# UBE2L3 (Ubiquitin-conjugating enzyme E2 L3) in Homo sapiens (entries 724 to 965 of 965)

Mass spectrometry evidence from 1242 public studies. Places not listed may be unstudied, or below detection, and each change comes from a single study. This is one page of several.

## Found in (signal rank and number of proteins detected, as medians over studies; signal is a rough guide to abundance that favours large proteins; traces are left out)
glioblastoma stem cells  #1900 of 3400 (1 study)
dentate gyrus  #2200 of 4900 (1 study)
epidermis  #1700 of 2600 (1 study)
testis  #2100 of 3900 (2 studies, 990 to 3100)
D283 Med cells  #3300 of 9600 (1 study)
HCCLM3 cells  #2600 of 5800 (1 study)
iPSC-derived dopaminergic neurons  #3200 of 8800 (1 study)
UPMM3 cells  #1900 of 3200 (1 study)
T2 cells  #2400 of 4700 (1 study)
cortical plate  #1800 of 2600 (1 study)
honeycomb cyst airway  #2200 of 3500 (1 study)
skin tumor  #3000 of 6500 (1 study)
3D bone model  #2100 of 3300 (1 study)
fibroblasts (Homo sapiens with Human betaherpesvirus 5)  #3200 of 6900 (1 study)
midbrain organoids  #2500 of 4400 (2 studies, 1100 to 4000)
macrophages  #2400 of 3900 (1 study)
LM2 cells  #3400 of 7400 (1 study)
QBI-293 cells  #3400 of 7000 (1 study)
iPSC-derived neuronal cells  #3800 of 7600 (1 study)

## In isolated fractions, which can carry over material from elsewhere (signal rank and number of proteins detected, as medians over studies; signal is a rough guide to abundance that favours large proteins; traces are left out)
THP-1 cells, culture medium  #51 of 2000 (1 study)
IMR-90 cells, soluble fraction  #160 of 7100 (1 study)
MCF7 cells, cytosol  #89 of 810 (1 study)
PANC-1 cells, culture medium  #170 of 2800 (1 study)
Man-13 embryonic stem cells, culture medium  #160 of 2300 (1 study)
HepG2 cells, culture medium  #120 of 1100 (1 study)
blood, depleted of abundant proteins  #120 of 1100 (1 study)
MDA-MB-231 cells, cytosol  #250 of 4200 (1 study)
WI-26 fibroblasts, culture medium  #170 of 2000 (1 study)
brain, extracellular matrix  #140 of 1200 (1 study)
JEG-3 cells, extracellular vesicles (Homo sapiens with Zika virus)  #180 of 1600 (1 study)
hippocampus, lysis buffer extract  #300 of 4300 (1 study)
JEG-3 cells, extracellular vesicles  #190 of 1600 (1 study)
HEK293F cells, cytoplasm  #370 of 5700 (1 study)
pancreatic ductal adenocarcinoma cells, secretome  #280 of 3100 (1 study)
fibroblasts, mitochondria-enriched membranes  #300 of 3100 (1 study)
HD-MB03 cells, nucleus  #250 of 2200 (1 study)
HEK293T cells, microsomes  #440 of 6400 (1 study)
tumoroids, culture medium  #150 of 760 (1 study)
K562 cells, NP-40-soluble fraction  #430 of 5400 (1 study)
MIA PaCa-2 cells, culture medium  #300 of 2500 (1 study)
mesenchymal stem cells, culture medium  #180 of 950 (1 study)
foreskin fibroblasts, cytoplasm  #460 of 5900 (1 study)
3D bone model, culture medium  #280 of 2300 (1 study)
HCT116 cells, culture medium  #290 of 2400 (2 studies, 270 to 310)
BJAB cells, cell surface  #180 of 940 (1 study)
HEK293 cells, culture medium  #300 of 2500 (1 study)
umbilical vein endothelial cells, mitochondria (Homo sapiens with Acinetobacter baumannii)  #310 of 2600 (1 study)
SU-DHL-5 cells, chromatin  #360 of 3400 (1 study)
HEK293 cells, nucleoplasm  #400 of 4000 (1 study)
engineered vascular tissue, soluble extract  #570 of 8100 (1 study)
RKO cells, culture medium  #300 of 2200 (1 study)
Caco-2 cells, culture medium  #300 of 2200 (1 study)
brain microvascular endothelial cells, extracellular vesicles  #320 of 2200 (2 studies, 290 to 350)
myotubes, culture medium  #340 of 2500 (1 study)
hippocampus, RIPA buffer extract  #450 of 4200 (1 study)
HUVEC, extracellular vesicles (Homo sapiens with Zika virus)  #180 of 660 (1 study)
virions (Human betaherpesvirus 5 with Homo sapiens)  #380 of 2800 (1 study)
pancreatic cancer stem cells, culture medium  #280 of 1400 (1 study)
fibroblasts, cytosol (Homo sapiens with Murine respirovirus)  #570 of 5900 (1 study)
leukocyte- and platelet-rich fibrin, culture medium  #220 of 900 (1 study)
fibroblasts, cytosol  #580 of 6100 (1 study)
MDS-L cells, nucleus  #360 of 2400 (1 study)
iPSC-derived astrocytes, culture medium  #420 of 3100 (1 study)
H3255 cells, culture medium  #220 of 840 (1 study)
adipose-derived mesenchymal stromal cells, culture medium  #460 of 3700 (2 studies, 170 to 760)
glioblastoma cells, culture medium  #360 of 2300 (1 study)
K562 cells, lysosomal insoluble fraction  #480 of 3600 (1 study)
HCC4018 cells, culture medium  #320 of 1500 (1 study)
THP-1 macrophages, culture medium  #270 of 1100 (2 studies, 230 to 310)
KU812 cells, RNA-binding proteome  #310 of 1400 (1 study)
adipocytes, culture medium  #340 of 1600 (1 study)
U2OS cells, mitochondria-enriched membranes  #540 of 3900 (1 study)
HEK293F cells, cytosol  #470 of 2900 (1 study)
stomach, ultrafiltrate below 10 kDa  #360 of 1700 (1 study)
LoVo cells, culture medium  #400 of 2100 (1 study)
SW480 cells, culture medium  #420 of 2200 (1 study)
MEG-01 cells, secretome  #430 of 2300 (1 study)
1411H cells, culture medium  #280 of 990 (1 study)
HUVEC, culture medium  #500 of 3100 (1 study)
HEK293F cells, sucrose cushion pellet  #410 of 2000 (1 study)
HEK293 cells, soluble fraction  #610 of 4300 (1 study)
COLO 205 cells, culture medium  #440 of 2200 (1 study)
brain, extracellular vesicles  #460 of 2400 (2 studies, 360 to 570)
engineered vascular tissue, ECM-enriched extract (guanidine)  #830 of 7800 (1 study)
neutrophils, cytosol  #370 of 1500 (1 study)
dental pulp stem cells, culture medium  #470 of 2300 (1 study)
pancreatic cancer cells, culture medium  #360 of 1300 (1 study)
OE21 cells, culture medium  #350 of 1200 (1 study)
BLaER1 cells, chromatin  #700 of 4800 (1 study)
C91/PL cells, virions (Homo sapiens with Human T-lymphotropic virus 1)  #460 of 2100 (1 study)
fibroblasts, culture medium  #370 of 1300 (1 study)
platelets, secretome  #450 of 1900 (1 study)
HEK293 cells, mitochondria  #680 of 4300 (2 studies, 430 to 930)
HPDE cells, culture medium  #460 of 2000 (1 study)
appendix, lysosome-enriched fraction  #480 of 2100 (1 study)
C-33 A cells, cytoplasm  #500 of 2300 (1 study)
HT-29 cells, culture medium  #490 of 2200 (1 study)
HCT116 cells, cytoplasm  #580 of 3000 (2 studies, 400 to 760)
HIPEC cells, extracellular vesicles (Homo sapiens with Human betaherpesvirus 5)  #510 of 2300 (1 study)
amniotic fluid, extracellular vesicles  #620 of 3400 (1 study)
NCI-H2081 cells, culture medium  #410 of 1400 (1 study)
apoptotic bodies, extracellular vesicles  #520 of 2200 (1 study)
HNSCC cell lines, culture medium  #600 of 3000 (1 study)
retina, RIPA buffer extract  #760 of 4600 (1 study)
bone marrow mesenchymal stromal cells, culture medium  #500 of 1900 (1 study)
stem cells from human exfoliated deciduous teeth, culture medium  #540 of 2100 (1 study)
K562 cells, lysosomes  #730 of 3700 (1 study)
vascular smooth muscle cells, extracellular vesicles  #760 of 3900 (1 study)
HCT116 cells, mitochondria  #660 of 2700 (1 study)
HIPEC cells, extracellular vesicles  #610 of 2200 (1 study)
lung, soluble fraction  #610 of 2300 (1 study)
U937 cells, culture medium  #600 of 2100 (1 study)
KG-1a cells, SMA-resistant membranes  #680 of 2700 (1 study)
Huh7 cells, cytoplasm  #1000 of 5700 (1 study)
trophectoderm stem cells, extracellular vesicles  #640 of 2300 (1 study)
T128 cells, cell surface  #710 of 2800 (1 study)
iPSC-derived cardiac fibroblast matrix, decellularized extracellular matrix  #1000 of 5700 (1 study)
retina, lysis buffer extract  #920 of 4400 (1 study)
DOK cells, migrasomes  #680 of 2300 (1 study)
brain white matter, myelin  #980 of 4600 (1 study)
blood plasma, depleted of abundant proteins  #900 of 3500 (2 studies, 550 to 1300)
HEK293T cells, mitochondria  #820 of 2900 (1 study)
nasal epithelial cells, mucus  #980 of 4000 (1 study)
umbilical vein endothelial cells, mitochondria  #860 of 2900 (1 study)
pancreatic cancer cell lines, culture medium  #1000 of 4100 (1 study)
K562 cells, mitochondria  #900 of 3100 (1 study)
pancreatic cancer cell lines, cell surface  #960 of 3600 (1 study)
16HBE14o- cells, microvesicles  #1000 of 3800 (1 study)
bronchial epithelial cells, mucus  #1100 of 4000 (1 study)
angular gyrus, sarkosyl-insoluble fraction  #1100 of 4000 (1 study)
A549 cells, late endosomes (Homo sapiens with Influenza A virus)  #1600 of 7200 (1 study)
16HBE14o- cells, microvesicles (Homo sapiens with Mycobacteroides abscessus)  #1300 of 4500 (1 study)
A549 cells, early endosomes (Homo sapiens with Influenza A virus)  #1700 of 7400 (1 study)

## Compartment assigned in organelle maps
cytosol  U2OS cells, Flp-In 293 cells, HFFF2 cells, SGBS adipocytes, SGBS preadipocytes, THP-1 cells, CFBE41o- cells, A549 cells
cytoplasm  MRC-5 cells, fibroblasts, liver

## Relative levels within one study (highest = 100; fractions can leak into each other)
haematopoietic and lymphoid cancer cell lines 100, autonomic ganglia cancer cell lines 54, kidney cancer cell lines 43, skin cancer cell lines 41, down to biliary tract cancer cell lines 17
RERF-LC-KJ cells 100, ABC-1 cells 16
HCC1954 cells 100, HCC1569 cells 71, LCC2 cells 70, SK-BR-3 cells 67, down to BT-549 cells 57
Caki-2 cells 100, A-498 cells 57, ACHN cells 45, Caki-1 cells 36, down to ECRF24 cells 31
COR-L24 cells 100, TT cells 40, KYSE-270 cells 23, SU.86.86 cells 18
U2OS cells 100, RPE1 cells 63, HCT116 cells 37, HEK293T cells 30
SNU-182 cells 100, Huh7 cells 23, HLE cells 19, HLF cells 18, down to HepG2 cells 12
HPAC cells 100, SW1990 cells 68, MIA PaCa-2 cells 68, AsPC-1 cells 67, down to PANC-1 cells 17
SNU-182 cells 100, Huh7 cells 23, HLE cells 19, HLF cells 18, down to PH5CM-LTb1 cells 8
CaOV3 cells 100, SK-OV-3 cells 44, NIH:OVCAR-3 cells 44, JHOC-5 cells 44, down to OVSAHO cells 27
fractions of neural stem cells: whole 100, cytosol 99, nucleus 37
K562 cells 100, MOLM-16 cells 23, NOMO-1 cells 21
fractions of HEK293T cells: microsomes 100, whole 88, REEP5-positive ER membrane vesicles 28
fractions of MDA-MB-231 cells: large extracellular vesicles 100, motile vesicles 76, blebbisomes 75, small extracellular vesicles 34

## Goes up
human A375 melanoma cells; gemcitabine (20 nM, 24 h) vs untreated: 2× (n=3)
albumin-depleted amniotic fluid from pregnant women; about 31-33 weeks vs about 20 weeks of gestation: 1.5× (n=7)
albumin-depleted amniotic fluid from pregnant women; about 31-33 weeks vs about 26 weeks of gestation: 1.5× (n=7)
human Calu-3 cells; SARS-CoV-2 infection (24 h) vs mock: 2.1× (n=3)
cerebrospinal fluid from human donors; 0.1% blood spike-in vs no blood: 16× (n=4)
cerebrospinal fluid from human donors; 1% blood spike-in vs no blood: 110× (n=4)
cerebrospinal fluid from human patients; subarachnoid hemorrhage vs control: 1.7× (n=4)
proliferative early-passage human IMR90 lung fibroblasts; Inflachromene (5 days) vs untreated: 1.9× (n=3)
human iPSC-derived cardiomyocytes; day 60 vs day 5 of maturation, cTnC D65A mutant: 1.6× (n=3)
human NGN3-inducible iPSC-derived neurons (NGN3m line) differentiated in culture; day 3 vs day 0 of doxycycline-induced NGN3 differentiation: 1.8× (n=3)
lysosomes isolated by Lyso-IP from human K562 CRISPRi cells (total lysosomal extract); ATP6V1E1 knockdown vs non-targeting control: 2× (n=3)
liver tissue of hepatocellular carcinoma patients; hepatocellular carcinoma tumor vs matched adjacent non-tumor tissue: 1.5× (n=8)
human LNCaP prostate cancer cells vs human RWPE-1 benign prostate epithelial cells; LNCaP prostate cancer cells vs benign RWPE-1 cells, both in MEM: 2× (n=3)
laser-microdissected cells from FFPE lymph node tissue of a patient with composite lymphoma; classical Hodgkin lymphoma cells vs small lymphocytic lymphoma cells: 2.1× (n=4, technical repeats)
neural progenitor cells differentiated from human induced pluripotent stem cells vs human induced pluripotent stem cells; neural progenitor cells vs pluripotent stem cells: 1.7× (n=6)
human PC3 prostate cancer cells vs human RWPE-1 benign prostate epithelial cells; PC3 prostate cancer cells vs benign RWPE-1 cells, both in MEM: 1.6× (n=3)
human RD embryonal rhabdomyosarcoma cells; STAU1 knockdown vs control: 1.7× (n=3)
human ReNcell neural stem cells differentiated into neurons; day 18 vs day 0 of neuronal induction, 2D culture: 1.4× (n=2)
human induced pluripotent stem cell-derived retinal pigment epithelium monolayers; 48 h after enzymatic dissociation vs undissociated monolayer: 1.3× (n=3)
tissue-engineered human veins; reconditioning with whole blood vs decellularized: 2.1× (n=15)

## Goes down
sorted CD14++CD16- classical blood monocytes of adults; ARDS vs healthy control: 1.6× (n=4)
primary human brain microvascular endothelial cells; paraquat (100 µM, 24 h) vs untreated: 1.5× (n=3)
cortical neurons differentiated from human induced pluripotent stem cells vs neural progenitor cells differentiated from human induced pluripotent stem cells; neurons vs neural progenitor cells: 1.7× (n=6)
10-week cortical organoids differentiated from human induced pluripotent stem cells vs human induced pluripotent stem cells (UCLiOO017-A-1 line); cortical organoids (BrainPhys medium) vs undifferentiated iPSCs: 2× (n=3)
human neocortex-derived neuroepithelial stem cell cultures; 30 days of differentiation vs undifferentiated stem cells: 1.9× (n=3)
human neocortex-derived neuroepithelial stem cell cultures; 60 days of differentiation vs undifferentiated stem cells: 2× (n=3)
human neocortex-derived neuroepithelial stem cell cultures; 90 days of differentiation vs undifferentiated stem cells: 1.9× (n=3)
human neocortex-derived neuroepithelial stem cell cultures; 120 days of differentiation vs undifferentiated stem cells: 2× (n=2)
patient-derived GNS166 glioma stem cells cultured as adherent neural stem cell cultures; 5 µM FRB44 vs untreated: 1.8× (n=4)
human HEK293T cells; MG132 vs DMSO in cysteine-free medium: 1.8× (n=4)
human HFFF-TERT fibroblasts; MG132 (from 2 h after infection) vs no MG132, in vaccinia virus infection at 12 h: 1.5× (n=3)
human iPSC-derived cells carrying doxycycline-inducible NGN2, cultured feeder-free; day 14 of neuronal induction vs undifferentiated iPSCs: 1.8× (n=3)
infrarenal abdominal aorta tissue from human adults; aneurysm tissue without thrombus vs control aorta: 1.6× (n=5)
human Ff-I01 iPSCs differentiated into hepatocyte-like cells in 2D culture; day 7 of differentiation vs day 0 iPSCs: 2× (n=3)
human Ff-I01 iPSCs differentiated into hepatocyte-like cells in 2D culture; day 9 of differentiation vs day 0 iPSCs: 1.9× (n=3)
human Ff-I01 iPSCs differentiated into hepatocyte-like cells in 2D culture; day 11 of differentiation vs day 0 iPSCs: 2.1× (n=3)
human Ff-I01 iPSCs differentiated into hepatocyte-like cells in 2D culture; day 13 of differentiation vs day 0 iPSCs: 2.1× (n=3)
human Ff-I01 iPSCs differentiated into hepatocyte-like cells in 2D culture; day 17 of differentiation vs day 0 iPSCs: 3.6× (n=2)
human K029A melanoma cells; chronic BRAF-inhibitor resistant vs parental, both DMSO-treated: 1.8× (n=3)
human MCF7 breast cancer cells; co-culture with MDA-MB-231 cells (24 h, Transwell) vs culture alone: 1.3× (n=3)
human MCF-7 breast cancer cells FACS-sorted from 3D spheroids; co-culture with neural progenitor cells vs spheroids alone: 2.3× (n=4)
primary human myotubes differentiated in culture from skeletal muscle myoblasts in serum-free medium; day 10 vs day 1 of differentiation, without IGF1: 1.5× (n=4)
formalin-fixed paraffin-embedded pancreas tissue from people; pancreatoblastoma vs normal: 1.7× (n=9)
human PaTu-8902 pancreatic cancer cells; 5 uM brequinar (24 h) vs DMSO: 2.2× (n=3)
human PaTu-8902 pancreatic cancer cells; 500 nM brequinar (7 days) vs DMSO: 1.6× (n=3)
human RC-K8 lymphoma cell clones; ZNF217 knockout vs wild type: 1.5× (n=4)
human ReNcell neural stem cells differentiated into neurons; day 18 vs day 0 of neuronal induction, 3D culture: 1.7× (n=2)
human SH-SY5Y neuroblastoma cells; retinoic acid in 10% FBS for 6 days vs undifferentiated: 1.8× (n=3)
human SH-SY5Y neuroblastoma cells; differentiation for 10 days vs undifferentiated, wild type: 1.9× (n=3)
culture supernatant of human U937 cells; TNF plus Smac mimetic plus IDN-6556 (3 h) vs untreated: 1.9× (n=4)

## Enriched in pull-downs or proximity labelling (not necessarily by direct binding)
streptavidin pull-downs of biotinylated proteins from human HEK293T cells expressing BioID-Myc constructs; BioID-Myc-EYA4 pull-down vs BioID-Myc alone: 4.9× (n=4)
anti-FLAG pull-downs from human HEK293T cells; FLAG-USP19 pull-down vs FLAG-MXRA8 pull-down: 2.8× (n=4)
anti-Flag pull-downs from human HEK293T cells; Flag-p62 pull-down vs empty vector pull-down: quantified only in Flag-p62 (n=3)
anti-FLAG pull-downs from human Huh7 cells; ATG7(2) pull-down vs empty vector pull-down: quantified only in ATG7(2) bait (n=3)
acyl-biotin exchange pull-downs from human umbilical vein endothelial cells (HUVEC); hydroxylamine-treated vs no-hydroxylamine control, oleic acid-treated cells: quantified only in OA +HA (n=2)
streptavidin pull-downs from a human pancreatic cell line (KP4, Suit-2 or h6c7) expressing BirA* constructs; BirA*-KRasG12V pull-down vs BirA* alone, cells on plastic dishes: quantified only in KRas plastic (n=3)
streptavidin pull-downs from patient-derived glioblastoma culture U3017MG; surface-biotinylated capture vs control capture, hypoxia: quantified only in Surface hypoxia (n=3)
BioID proximity-labelled proteins from human T-REx HEK293 cells; NS4B BioID vs negative control: 4.1× (n=4)
Ni-NTA pull-downs of RNF4-TULIP2 constructs from human U2OS cells; RNF4-TULIP2 pull-down vs RNF4-TULIP2-ΔGG pull-down: quantified only in RNF4-TULIP2 (n=2)

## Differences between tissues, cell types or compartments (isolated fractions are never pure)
extracellular vesicles isolated by density gradient from postmortem brain tissue of individuals with Alzheimer's disease; density fraction 4 (endo-lysosomal-enriched EVs) vs fraction 1 (plasma membrane-enriched EVs): 2.2× lower (n=8)
extracellular vesicles isolated by density gradient from postmortem brain tissue of individuals with Alzheimer's disease; density fraction 7 (mitochondria-enriched EVs) vs fraction 4 (endo-lysosomal-enriched EVs): 1.7× lower (n=8)
extracellular vesicles isolated by density gradient from postmortem brain tissue of individuals with Alzheimer's disease; density fraction 8 vs fraction 1: 4.6× lower (n=5)
Homo sapiens CD4+ T cells; nucleus vs cytosol, resting cells: 4.2× lower (n=3)
Homo sapiens CD4+ T cells; membrane/organelle fraction vs cytosol, resting cells: 3.4× lower (n=3)
cortical brain tissue of healthy adult humans; isolated cerebral vessels vs bulk cortical tissue: 10× lower (n=4)
Homo sapiens cultured cells; nucleus vs cytoplasm in mock-infected cells: 8.4× lower (n=4)
conditioned medium of human DiFi colorectal cancer cells; supermeres vs extracellular vesicle pellet, 2D culture: 3.3× higher (n=3)
Homo sapiens foreskin fibroblasts; nuclear vs cytoplasmic fraction, mock-infected: 8.7× lower (n=3)
Homo sapiens HEK293F cells; nuclear fraction vs cytoplasmic fraction: 6× lower (n=4)
Homo sapiens iPSC-derived cortical neurons; neurites vs somata, wild-type ZNF804A: 1.8× higher (n=5)
Homo sapiens; KURAMOCHI vs CAOV3 cells: 3× lower (n=6)
Homo sapiens; liver sinusoidal endothelial cells vs hepatocytes: 2.4× higher (n=3)
extracellular vesicles from human MDA-MB-231 breast cancer cells; MoVes vs small EVs: 2.3× higher (n=3)
Homo sapiens; monocytes vs CD8+ T cells: 1.6× higher (n=4)
human neural stem cells; nucleus vs whole cell input: 2.8× lower (n=4)
human neural stem cells; nucleus vs cytosol: 2.7× lower (n=4)
Homo sapiens; hSYN1::dTomato+ neurons vs SOX2::EGFP+ progenitors at day 40: 1.7× lower (n=3)
Homo sapiens; PC3 vs 22RV1 cells, both vehicle controls in full medium: 1.8× lower (n=2)
Homo sapiens; SCC-25 cells vs HSC-6 cells: 5.3× lower (n=3)
Homo sapiens trophectoderm stem cells; extruded nanovesicles vs whole cell lysate: 6.6× lower (n=5)
Homo sapiens trophectoderm stem cells; extracellular vesicles vs whole cell lysate: 1.9× higher (n=6)

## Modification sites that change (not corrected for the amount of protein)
K131 ubiquitination (GlyGly-Lys) (P68036): human A549-ACE2 cells; SARS-CoV-2 infection (24 h) vs mock: 1.7× higher (n=4)
K131 acetylation (P68036): human HAP1 cells; HDAC3 knockout with catalytically inactive HDAC3 vs wild type: 1.5× lower (n=3)
K131 ubiquitylation (GlyGly on lysine) (P68036): left atrial appendage tissue of patients undergoing cardiac valve surgery; atrial fibrillation vs sinus rhythm: 1.8× lower (n=3)
K131 ubiquitination (diGly remnant on lysine) (P68036): human SH-SY5Y cells; CCNF knockout vs wild type: 1.8× lower (n=4)
K138 ubiquitination (diGly remnant on lysine) (P68036): human SH-SY5Y cells; CCNF knockout vs wild type: 1.8× lower (n=4)
K145 acetylation (P68036): human HAP1 cells; HDAC3 knockout with catalytically inactive HDAC3 vs wild type: 1.6× lower (n=3)
K20 acetylation (P68036): human HAP1 cells; HDAC3 knockout with catalytically inactive HDAC3 vs wild type: 1.8× lower (n=3)
K73 ubiquitination (GlyGly on lysine) (P68036): human HepG2 cells stably transduced with lentivirus; serpinc1 overexpression vs control lentivirus: 2.2× lower (n=3)
K73 ubiquitination (diGly remnant on lysine) (P68036): human SH-SY5Y cells; CCNF knockout vs wild type: 1.5× lower (n=4)
K82 ubiquitination (diGly remnant on lysine) (P68036): human SH-SY5Y cells; CCNF knockout vs wild type: 1.8× lower (n=4)
K96 ubiquitination (GlyGly on lysine) (P68036): human HepG2 cells stably transduced with lentivirus; serpinc1 overexpression vs control lentivirus: 2.3× lower (n=3)
K96 ubiquitination (diGly remnant on lysine) (P68036): human SH-SY5Y cells; CCNF knockout vs wild type: 1.7× lower (n=4)